## Mus musculus Cadm3 (Cell adhesion molecule 3)

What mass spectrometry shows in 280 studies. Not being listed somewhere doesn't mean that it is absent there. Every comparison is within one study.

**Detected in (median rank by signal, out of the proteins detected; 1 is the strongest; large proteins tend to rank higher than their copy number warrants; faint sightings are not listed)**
sciatic nerve  #310 of 5500 (6 studies, 160 to 840)
Purkinje cells  #240 of 2600 (1 study)
cerebellum  #290 of 3500 (12 studies, middle half 250 to 370)
cultured hippocampal neurons  #340 of 4400 (1 study)
peripheral nerve  #300 of 2900 (1 study)
striatum  #380 of 4600 (10 studies, middle half 340 to 540)
cerebral cortex  #410 of 4500 (15 studies, middle half 270 to 770)
ventral tegmental area  #350 of 3200 (1 study)
cortex  #330 of 2500 (5 studies, 170 to 570)
corpus callosum  #490 of 5100 (2 studies, 420 to 560)
brainstem  #490 of 5000 (2 studies, 380 to 600)
hypothalamus  #440 of 3900 (9 studies, middle half 310 to 460)
thalamus  #510 of 5200 (2 studies, 350 to 660)
brain  #470 of 4400 (46 studies, middle half 330 to 710)
hippocampus  #460 of 4100 (48 studies, middle half 340 to 640)
dorsal root ganglion  #650 of 7900 (3 studies, 560 to 940)
frontal cortex  #500 of 4200 (3 studies, 210 to 540)
dentate gyrus  #480 of 3800 (2 studies, 280 to 670)
nucleus accumbens  #330 of 1700 (4 studies, 210 to 980)
medial forebrain bundle  #320 of 1500 (1 study)
cerebrospinal fluid  #280 of 1100 (7 studies, 200 to 480)
motor cortex  #410 of 2100 (1 study)
caudate putamen  #360 of 1500 (1 study)
prefrontal cortex  #760 of 5600 (4 studies, 620 to 1200)
ventral mesencephalon  #390 of 1500 (1 study)
primary neurons  #990 of 9200 (1 study)
medial prefrontal cortex  #520 of 2400 (1 study)
forebrain  #770 of 4700 (2 studies, 290 to 1200)
hippocampal neurons  #970 of 7300 (2 studies, 740 to 1200)
spinal cord  #680 of 3300 (6 studies, 580 to 1200)
olfactory bulb  #850 of 3600 (3 studies, 720 to 1900)
cortico-hippocampal neurons  #920 of 3800 (1 study)
hippocampal CA pyramidal cell layer  #930 of 3800 (1 study)
cortical neurons  #1100 of 5100 (8 studies, middle half 770 to 1700)
large intestine  #1400 of 7300 (1 study)
retina  #1100 of 4400 (13 studies, middle half 850 to 1200)
neural retina  #1300 of 6200 (2 studies, 1100 to 1600)
circle of Willis  #1100 of 4000 (1 study)
mixed forebrain culture  #1000 of 3300 (1 study)
dentate gyrus granule cell layer  #1200 of 3700 (1 study)
gonadal adipose tissue  #1700 of 6400 (1 study)
cone photoreceptors  #710 of 1100 (1 study)
mammary xenograft tumor (Homo sapiens with Mus musculus)  #1900 of 8100 (1 study)
brain endothelial cells  #1900 of 7200 (1 study)
cerebral microvessels  #1100 of 2300 (1 study)
tendon  #1500 of 3600 (1 study)
hippocampal graft (Homo sapiens with Mus musculus)  #2400 of 7600 (1 study)
astrocytes  #2400 of 6800 (2 studies, 1700 to 3100)
subcutaneous white adipose tissue  #2300 of 6100 (3 studies, 1000 to 2700)
urine  #1300 of 2000 (1 study)
embryonic cerebral cortex  #2400 of 6200 (2 studies, 1800 to 3100)
soleus muscle  #1800 of 3300 (2 studies, 1200 to 2500)
embryo head  #2800 of 7400 (1 study)
mast cells  #2700 of 6600 (1 study)
cortical neurons (Mus musculus with West Nile virus)  #2400 of 4800 (1 study)
cortical cultures  #2300 of 4200 (1 study)
skeletal muscle  #2600 of 5100 (4 studies, 2100 to 3000)
liver  #3200 of 7600 (6 studies, 120 to 5300)
paw skin  #3100 of 6900 (2 studies, 2800 to 3400)
adipose tissue  #3000 of 6500 (1 study)
cortical cultures (Mus musculus with Human alphaherpesvirus 1)  #2500 of 4100 (1 study)
small intestine  #3000 of 6000 (2 studies, 1700 to 4400)
peritoneal mast cells  #2800 of 4700 (1 study)
quadriceps muscle  #2700 of 4000 (1 study)
subcutaneous adipose tissue  #4000 of 8700 (1 study)
colon  #4400 of 9400 (2 studies, 4000 to 4800)
heart  #3200 of 4800 (1 study)
stomach  #4200 of 7700 (3 studies, 1600 to 5800)
intestine  #4300 of 7800 (2 studies, 3800 to 4800)
brown adipose tissue  #4100 of 6100 (3 studies, 3800 to 4600)
visceral adipose tissue  #5000 of 8700 (1 study)
somites  #5300 of 7800 (1 study)
microglia  #5400 of 8000 (2 studies, 4300 to 6500)
posterior presomitic mesoderm  #5300 of 7800 (1 study)
anterior presomitic mesoderm  #5400 of 7800 (1 study)

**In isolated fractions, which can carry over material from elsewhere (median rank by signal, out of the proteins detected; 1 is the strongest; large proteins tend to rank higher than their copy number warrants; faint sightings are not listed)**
sciatic nerve, myelin  #52 of 1000 (1 study)
cerebellum, synaptic membranes  #130 of 3000 (1 study)
cortical neuron neurites, neurites  #230 of 4500 (1 study)
striatum, synaptosomes  #230 of 4300 (2 studies, 140 to 310)
brain, extracellular vesicles  #150 of 1700 (4 studies, 110 to 420)
cerebral cortex, synaptosomes  #320 of 6400 (2 studies, 220 to 430)
inferior colliculus, synaptosome-enriched P2 fraction  #280 of 4700 (1 study)
brain, synaptosomes  #190 of 1800 (1 study)
hippocampus, synaptic membranes  #240 of 2900 (1 study)
hippocampus, synaptosomes  #320 of 4800 (5 studies, 210 to 520)
brain, membranes  #290 of 3900 (3 studies, 140 to 340)
brain and spinal cord, myelin  #310 of 4400 (1 study)
striatum, extracellular vesicles  #130 of 790 (1 study)
brain, myelin  #190 of 1600 (1 study)
forebrain, integral membranes  #220 of 1900 (1 study)
striatum, crude synaptosomes  #150 of 830 (1 study)
synaptosomes  #260 of 2300 (2 studies, 250 to 270)
brain, mitochondria  #270 of 2400 (3 studies, 250 to 370)
brain, synaptic vesicles  #310 of 3100 (1 study)
cerebral cortex, cytosol  #510 of 8200 (1 study)
hippocampus, P2 membrane fraction  #310 of 2900 (1 study)
prefrontal cortex, synaptic membranes  #320 of 3100 (1 study)
cerebral cortex, synaptoneurosomes  #430 of 5500 (2 studies, 220 to 640)
striatum synaptosomes, synaptosomes  #310 of 2500 (1 study)
liver, pericentric heterochromatin  #300 of 2100 (1 study)
cerebellar neurons, axons  #220 of 1100 (1 study)
brain, synaptoneurosomes  #440 of 4300 (1 study)
striatum, synaptic membranes  #350 of 2700 (2 studies, 340 to 370)
frontal cortex, synaptosomes  #400 of 3100 (1 study)
cortical neuron soma, soma  #550 of 5800 (1 study)
brain, pericentric heterochromatin  #400 of 2800 (1 study)
hippocampus, autophagic vesicles  #340 of 1800 (1 study)
hippocampus, cytosol  #750 of 7800 (1 study)
hippocampus, FACS-sorted mossy fiber synaptosomes  #490 of 2400 (1 study)
cortical neurons, membranes  #440 of 1900 (1 study)
retina, membranes  #780 of 4200 (1 study)
spinal cord, insoluble fraction  #830 of 3800 (1 study)
brain microvessels, microvascular fragments  #2400 of 9100 (1 study)

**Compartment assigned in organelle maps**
plasma membrane  cortical neurons

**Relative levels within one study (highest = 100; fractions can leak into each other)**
cerebellum 100, telencephalon 51, spleen 24, skeletal muscle 22, down to liver 15
brain 100, liver 12, kidney 10
cerebellum 100, cerebral cortex 46, hippocampus 44
brain 100, subcutaneous white adipose tissue 17, large intestine 10, skeletal muscle 9, down to spleen 6
sciatic nerve 100, dorsal spinal cord 48, dorsal root ganglion 21, paw skin 3
cerebellum 100, frontal cortex 85, tectum 79, striatum 78, down to olfactory bulb 50

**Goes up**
4 weeks vs 1 week of age [brain of C57BL/6J mice]: 2.5× (n=9)
CYLD-deficient vs wild-type, day 3 of reprogramming [mouse embryonic fibroblasts and early iPSC colonies during reprogramming with Yamanaka factors]: 2.2× (n=3)
CYLD-deficient vs wild-type, day 4 of reprogramming [mouse embryonic fibroblasts and early iPSC colonies during reprogramming with Yamanaka factors]: 1.5× (n=3)
day 3 vs day 0 of reprogramming, wild-type [mouse embryonic fibroblasts and early iPSC colonies during reprogramming with Yamanaka factors]: quantified only in WT day 3 (n=3)
day 3 vs day 0 of reprogramming, CYLD-deficient [mouse embryonic fibroblasts and early iPSC colonies during reprogramming with Yamanaka factors]: quantified only in KO day 3 (n=3)
IL-4 vs untreated [cultured primary mouse mast cells]: 2× (n=4)
IgE and IL-4 vs untreated [cultured primary mouse mast cells]: 2.1× (n=4)
APP NL-G-F knock-in vs wild type, 12 months old [CD11b-positive microglia isolated from cerebrum of mice]: 1.7× (n=3)
E15.5 vs E14 [neocortex lysate of CD-1 mice]: 2.5× (n=3)
P0 vs E17 [neocortex lysate of CD-1 mice]: 1.7× (n=3)
E17 vs E15.5 [polysome fraction from neocortex of CD-1 mice]: 2.7× (n=3)
rd10 retinal degeneration vs wild type [retinas of young adult C57BL/6J mice raised in the dark until P28 then in cyclic light]: 1.5× (n=6)
14-week-old vs 4-week-old females [sciatic nerve of C57BL/6J mice]: 1.8× (n=3)
cligosiban vs vehicle gel, both with imiquimod [back skin of adult mice]: 1.6× (n=6)

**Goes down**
Hpb infection (day 14) vs naive, in mast cell ST2 cKO mice [duodenum of adult MCPT5Cre x ST2f/f mast cell ST2 conditional knockout mice]: 1.8× (n=4)
cyclopiazonic acid (36 h) vs untreated [cranial motor neurons induced from mouse embryonic stem cells]: 2.1× (n=2)
medium from Atg7 knockout adipocytes vs medium from wild type adipocytes, both on high-fat diet [medium conditioned for 24 h by gonadal white adipose tissue adipocytes from high-fat-diet-fed mice]: 2× (n=4)
hepatocyte Tsc1 knockout with RagA GTP vs wild type [livers of adult female mice after 24 h fasting]: 1.5× (n=4)
24 h 2D culture of primary hepatocytes vs whole liver [primary hepatocytes isolated from liver of adult male C57BL/6NTac mice and 2D-cultured vs liver of adult male C57BL/6NTac mice]: quantified only in Liver (n=8)
Mfn2 knockout vs control, at 8 weeks [YFP-high sorted Purkinje neurons of mice]: 2.1× (n=3)
imiquimod with vehicle gel vs vehicle gel only [back skin of adult mice]: 1.6× (n=6)

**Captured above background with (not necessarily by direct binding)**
photosensitizer compound 2 vs control compound [cerebellum homogenates of 5-week-old mice]: 12× (n=3)
light irradiation (100 mA) vs no light [biotin-labeled proteins enriched from mouse cerebellum after in vivo photo-proximity labeling with GRID2 nanobody Nb381-DBF and labeling reagent 2]: 3× (n=2)
light irradiation (50 mA) vs 0 mA [biotin-labeled proteins enriched from mouse cerebellum after in vivo photo-proximity labeling with GRID2 nanobody Nb381-DBF and labeling reagent 2]: 2.3× (n=2)
Nb381-DBF (GRID2-targeted) vs MBF-COOH photosensitizer [biotin-labeled proteins enriched from mouse cerebellum after in vivo photo-proximity labeling with labeling reagent 2]: 2× (n=2)
Advillin-Cre TurboID vs Cre-negative control, both given biotin water [streptavidin pull-downs from L3-L5 dorsal root ganglia of adult mice fed biotin water]: quantified only in TurboID neurons (n=8)
anti-IgLON5 antibody-induced IgLON5 cluster proximity labeling vs control IgG labeling [primary hippocampal neurons from wild-type neonatal mice cultured to DIV12, biotinylated by antibody-guided proximity labeling]: 19× (n=4)
APEX2 labeling vs APEX2-negative control [streptavidin pull-downs from medial forebrain bundle of adult mice with APEX2 expressed in dopaminergic neurons]: 3.6× (n=4)
B2 SINE 5' fragment RNA pull-down vs biotin-only pull-down [sciatic nerve axoplasm of mice, pulled down with biotinylated RNA]: 2.7× (n=3)
APEX2 labeling vs APEX2-negative control [streptavidin pull-downs from striatum of adult mice with APEX2 expressed in dopaminergic neurons]: 16× (n=4)
APEX2 labeling vs APEX2-negative control [streptavidin pull-downs from ventral midbrain of adult mice with APEX2 expressed in dopaminergic neurons]: 4.5× (n=4)

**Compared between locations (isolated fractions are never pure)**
brain capillary fraction vs whole brain lysate [Mus musculus]: 14× lower (n=4)
isolated brain endothelial cells vs full brain tissue [Mus musculus]: 51× lower (n=4)
dorsal spinal cord vs dorsal root ganglia [Mus musculus]: 2.2× higher (n=6)
kidney vs brain [Mus musculus]: 10× lower (n=2)
kidney vs brain [Mus musculus]: 6.3× lower (n=2)
liver vs brain [Mus musculus]: 8× lower (n=2)
liver vs brain [Mus musculus]: 2.7× higher (n=2)
nucleus vs whole cell input [mouse neural stem cells]: 1.6× higher (n=4)
pDC vs cDC2 [Mus musculus]: quantified only in cDC2 (n=4)
telencephalon vs cerebellum [Mus musculus]: 2.3× lower (n=4)
tendon vs central muscle [soleus muscle of mice, dissected into parts]: 5.5× higher (n=4)
tendon vs muscle-tendon junction [soleus muscle of mice, dissected into parts]: 6.7× higher (n=4)

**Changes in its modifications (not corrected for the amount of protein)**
S386 phosphorylation (Q99N28): pilocarpine-induced status epilepticus vs mock treatment, both 4 h after, diazepam given to both [hippocampus of adult male C57BL/6N mice]: 2.2× higher (n=4)
S386 phosphorylation (Q99N28): pilocarpine-induced status epilepticus vs mock treatment, both 24 h after, diazepam given to both [hippocampus of adult male C57BL/6N mice]: 1.4× higher (n=4)
T376 phosphorylation (Q99N28): pilocarpine-induced status epilepticus vs mock treatment, both 4 h after, diazepam given to both [hippocampus of adult male C57BL/6N mice]: 1.3× higher (n=4)